## Mitochondrial 2-oxoglutarate malate carrier (ROHU_008569) in Labeo rohita [A0A498M5Q7]

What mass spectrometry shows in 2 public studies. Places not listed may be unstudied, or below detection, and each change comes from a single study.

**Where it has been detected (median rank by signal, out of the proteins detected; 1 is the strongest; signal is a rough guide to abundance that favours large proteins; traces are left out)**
kidney | #440 of 820 (1 study)
kidney (Labeo rohita with Edwardsiella tarda) | #410 of 660 (1 study)
intestine | #910 of 2000 (1 study)